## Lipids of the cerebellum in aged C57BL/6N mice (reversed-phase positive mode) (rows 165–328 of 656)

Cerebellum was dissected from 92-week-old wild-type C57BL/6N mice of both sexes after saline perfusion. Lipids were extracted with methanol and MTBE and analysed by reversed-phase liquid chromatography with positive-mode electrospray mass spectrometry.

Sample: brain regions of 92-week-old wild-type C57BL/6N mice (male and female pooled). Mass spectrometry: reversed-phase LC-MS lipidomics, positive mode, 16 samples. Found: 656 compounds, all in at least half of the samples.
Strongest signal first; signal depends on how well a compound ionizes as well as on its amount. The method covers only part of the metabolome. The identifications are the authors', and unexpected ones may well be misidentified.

{"Rank": 165, "Metabolite": "DG 18:0_20:3"}
{"Rank": 166, "Metabolite": "PE 42:7"}
{"Rank": 167, "Metabolite": "PE O-42:11"}
{"Rank": 168, "Metabolite": "DG 18:0_22:4"}
{"Rank": 169, "Metabolite": "CAR 18:1"}
{"Rank": 170, "Metabolite": "TG 16:0_17:1_18:1"}
{"Rank": 171, "Metabolite": "Sphingosine"}
{"Rank": 172, "Metabolite": "CAR 18:0"}
{"Rank": 173, "Metabolite": "TG 16:0_16:0_18:1"}
{"Rank": 174, "Metabolite": "BMP 22:6_22:6"}
{"Rank": 175, "Metabolite": "PG 16:0_18:1"}
{"Rank": 176, "Metabolite": "PC 38:1"}
{"Rank": 177, "Metabolite": "PE O-42:9 or PE P-42:8"}
{"Rank": 178, "Metabolite": "DG 18:0_18:0"}
{"Rank": 179, "Metabolite": "DG 18:0_18:2"}
{"Rank": 180, "Metabolite": "Cer 18:1;O2/23:0"}
{"Rank": 181, "Metabolite": "LPE O-18:1 or LPE P-18:0"}
{"Rank": 182, "Metabolite": "LPC 18:0"}
{"Rank": 183, "Metabolite": "DG 16:0_18:0"}
{"Rank": 184, "Metabolite": "PG 18:2_18:2"}
{"Rank": 185, "Metabolite": "TG 16:0_18:0_18:1"}
{"Rank": 186, "Metabolite": "PC O-38:6"}
{"Rank": 187, "Metabolite": "PC 20:0_20:4"}
{"Rank": 188, "Metabolite": "PE P-18:1_22:5 or PE O-18:2_22:5"}
{"Rank": 189, "Metabolite": "HexCer 18:0;O2/22:0"}
{"Rank": 190, "Metabolite": "PC O-38:5"}
{"Rank": 191, "Metabolite": "PS 38:2"}
{"Rank": 192, "Metabolite": "HexCer 18:1;O2/24:0"}
{"Rank": 193, "Metabolite": "PE O-42:10"}
{"Rank": 194, "Metabolite": "PS 40:2"}
{"Rank": 195, "Metabolite": "PE P-38:0 or PE O-38:1"}
{"Rank": 196, "Metabolite": "PE P-40:1 or PE O-40:2"}
{"Rank": 197, "Metabolite": "PC 18:0_22:5"}
{"Rank": 198, "Metabolite": "LPE O-18:2"}
{"Rank": 199, "Metabolite": "PS 44:12"}
{"Rank": 200, "Metabolite": "TG 50:0"}
{"Rank": 201, "Metabolite": "PC 42:6"}
{"Rank": 202, "Metabolite": "PE 42:10"}
{"Rank": 203, "Metabolite": "SM 38:0;O2"}
{"Rank": 204, "Metabolite": "PE O-40:6 or PE O-40:7"}
{"Rank": 205, "Metabolite": "SHexCer 18:1;O2/22:0"}
{"Rank": 206, "Metabolite": "PE 18:1_20:3"}
{"Rank": 207, "Metabolite": "PE P-39:2 or PE O-39:3"}
{"Rank": 208, "Metabolite": "DG 16:0_18:2"}
{"Rank": 209, "Metabolite": "PC 24:1_20:4"}
{"Rank": 210, "Metabolite": "SHexCer 18:1;O2/23:0"}
{"Rank": 211, "Metabolite": "PE 19:0_18:1"}
{"Rank": 212, "Metabolite": "PC 16:1_20:4"}
{"Rank": 213, "Metabolite": "PC 16:0_17:0"}
{"Rank": 214, "Metabolite": "PC 37:0"}
{"Rank": 215, "Metabolite": "PE O-22:4 or PE P-22:3"}
{"Rank": 216, "Metabolite": "HexCer 18:0;O2/24:0"}
{"Rank": 217, "Metabolite": "PC 18:0_24:4"}
{"Rank": 218, "Metabolite": "PC 18:0_24:6"}
{"Rank": 219, "Metabolite": "PE P-38:5 or PE O-38:6"}
{"Rank": 220, "Metabolite": "PS 38:5"}
{"Rank": 221, "Metabolite": "DG 16:0_16:0"}
{"Rank": 222, "Metabolite": "PC 22:0_18:2"}
{"Rank": 223, "Metabolite": "HexCer d42:3"}
{"Rank": 224, "Metabolite": "PC 40:7"}
{"Rank": 225, "Metabolite": "PC O-39:7 or PC P-39:6"}
{"Rank": 226, "Metabolite": "PS 40:1"}
{"Rank": 227, "Metabolite": "PE P-16:0_16:1"}
{"Rank": 228, "Metabolite": "DG 16:0_22:4"}
{"Rank": 229, "Metabolite": "TG 16:0_18:1_18:1"}
{"Rank": 230, "Metabolite": "PC 35:0"}
{"Rank": 231, "Metabolite": "PE 18:1_22:1"}
{"Rank": 232, "Metabolite": "TG 16:0_18:1_22:6"}
{"Rank": 233, "Metabolite": "HexCer 18:1;O2/22:1"}
{"Rank": 234, "Metabolite": "PE 16:1_20:4"}
{"Rank": 235, "Metabolite": "SM 40:0;O2"}
{"Rank": 236, "Metabolite": "SM 43:2;O2"}
{"Rank": 237, "Metabolite": "PE P-20:0_20:4 or PE O-20:1_20:4"}
{"Rank": 238, "Metabolite": "DG 20:1_20:4"}
{"Rank": 239, "Metabolite": "PE P-16:0_24:4 or PE O-16:1_24:4"}
{"Rank": 240, "Metabolite": "PC O-32:1 or PC P-32:0"}
{"Rank": 241, "Metabolite": "SM 42:0;O3"}
{"Rank": 242, "Metabolite": "PE O-40:9"}
{"Rank": 243, "Metabolite": "DG 18:1_18:2"}
{"Rank": 244, "Metabolite": "PC 36:2"}
{"Rank": 245, "Metabolite": "TG 14:0_16:0_18:0"}
{"Rank": 246, "Metabolite": "HexCer 37:0;O3"}
{"Rank": 247, "Metabolite": "PI 38:4"}
{"Rank": 248, "Metabolite": "CAR 20:4"}
{"Rank": 249, "Metabolite": "DG 18:1_22:1"}
{"Rank": 250, "Metabolite": "PC 38:5"}
{"Rank": 251, "Metabolite": "DG 18:1_24:1"}
{"Rank": 252, "Metabolite": "PE 16:0_20:3"}
{"Rank": 253, "Metabolite": "LPC 20:4"}
{"Rank": 254, "Metabolite": "LPE 20:4"}
{"Rank": 255, "Metabolite": "PS 38:3"}
{"Rank": 256, "Metabolite": "PE P-36:2 or PE O-36:3"}
{"Rank": 257, "Metabolite": "PC O-40:7 or PC P-40:6"}
{"Rank": 258, "Metabolite": "SHexCer 18:1;O2/25:1"}
{"Rank": 259, "Metabolite": "CAR 14:0"}
{"Rank": 260, "Metabolite": "SHexCer 18:1;O2/24:2"}
{"Rank": 261, "Metabolite": "HexCer 16:2;O2/24:0"}
{"Rank": 262, "Metabolite": "SM 42:1;O3"}
{"Rank": 263, "Metabolite": "LPE 16:0"}
{"Rank": 264, "Metabolite": "PC 16:0_18:3"}
{"Rank": 265, "Metabolite": "PC 39:2"}
{"Rank": 266, "Metabolite": "PC 18:2_18:2"}
{"Rank": 267, "Metabolite": "PE 40:6"}
{"Rank": 268, "Metabolite": "DG 24:0_18:1"}
{"Rank": 269, "Metabolite": "PE O-33:1 or PE P-33:0"}
{"Rank": 270, "Metabolite": "DG 22:0_18:1"}
{"Rank": 271, "Metabolite": "HexCer 18:1;O2/26:1"}
{"Rank": 272, "Metabolite": "PE 44:11"}
{"Rank": 273, "Metabolite": "PE O-18:2_20:4 or PE P-18:1_20:4"}
{"Rank": 274, "Metabolite": "PE 21:1"}
{"Rank": 275, "Metabolite": "PE 17:0_18:1"}
{"Rank": 276, "Metabolite": "PC 22:0_20:4"}
{"Rank": 277, "Metabolite": "PC 16:0_22:0"}
{"Rank": 278, "Metabolite": "PC 42:5"}
{"Rank": 279, "Metabolite": "TG 56:7"}
{"Rank": 280, "Metabolite": "PI 36:1"}
{"Rank": 281, "Metabolite": "PE 17:0_20:4"}
{"Rank": 282, "Metabolite": "HexCer 18:0;O2/24:2"}
{"Rank": 283, "Metabolite": "DG 16:0_20:3"}
{"Rank": 284, "Metabolite": "PC 22:1_20:4"}
{"Rank": 285, "Metabolite": "PE 16:0_22:5"}
{"Rank": 286, "Metabolite": "PC 16:0_24:0"}
{"Rank": 287, "Metabolite": "HexCer d43:3"}
{"Rank": 288, "Metabolite": "TG 16:0_18:0_22:6"}
{"Rank": 289, "Metabolite": "SHexCer 18:1;O2/22:1"}
{"Rank": 290, "Metabolite": "PC O-38:4 or PC P-38:3"}
{"Rank": 291, "Metabolite": "TG 16:0_16:0_22:6"}
{"Rank": 292, "Metabolite": "Cer 42:1;O2"}
{"Rank": 293, "Metabolite": "HexCer 18:2;O2/23:0"}
{"Rank": 294, "Metabolite": "PE P-39:1 or PE O-39:2"}
{"Rank": 295, "Metabolite": "PC 24:0_20:4"}
{"Rank": 296, "Metabolite": "TG 16:0_18:0_20:1"}
{"Rank": 297, "Metabolite": "HexCer 18:1;O2/16:0"}
{"Rank": 298, "Metabolite": "PC O-36:0"}
{"Rank": 299, "Metabolite": "PC 41:6"}
{"Rank": 300, "Metabolite": "SM 36:2;O3"}
{"Rank": 301, "Metabolite": "PE P-18:1_24:1 or PE O-18:2_24:1"}
{"Rank": 302, "Metabolite": "PC 42:9"}
{"Rank": 303, "Metabolite": "LPC 15:0"}
{"Rank": 304, "Metabolite": "PC 43:2"}
{"Rank": 305, "Metabolite": "PC 40:3"}
{"Rank": 306, "Metabolite": "PC 22:1_18:2"}
{"Rank": 307, "Metabolite": "DG 17:0_20:4"}
{"Rank": 308, "Metabolite": "PC 41:5"}
{"Rank": 309, "Metabolite": "TG 18:0_18:1_18:1"}
{"Rank": 310, "Metabolite": "PE 41:6"}
{"Rank": 311, "Metabolite": "PC 58:6"}
{"Rank": 312, "Metabolite": "PC O-30:0"}
{"Rank": 313, "Metabolite": "TG 16:0_18:0_20:0"}
{"Rank": 314, "Metabolite": "TG 16:0_22:6_22:6"}
{"Rank": 315, "Metabolite": "PS 42:1"}
{"Rank": 316, "Metabolite": "PE 40:7"}
{"Rank": 317, "Metabolite": "PC 33:1"}
{"Rank": 318, "Metabolite": "PS 40:7"}
{"Rank": 319, "Metabolite": "PC 14:0_14:0"}
{"Rank": 320, "Metabolite": "HexCer 18:0;O2/23:0"}
{"Rank": 321, "Metabolite": "PE 16:1_22:6"}
{"Rank": 322, "Metabolite": "Cer 34:1;O2"}
{"Rank": 323, "Metabolite": "Cer 41:1;O2"}
{"Rank": 324, "Metabolite": "SM 18:2;O2/20:0"}
{"Rank": 325, "Metabolite": "PC 44:2"}
{"Rank": 326, "Metabolite": "SM 18:2;O2/16:0"}
{"Rank": 327, "Metabolite": "PS 42:2"}
{"Rank": 328, "Metabolite": "SM 32:1;O2"}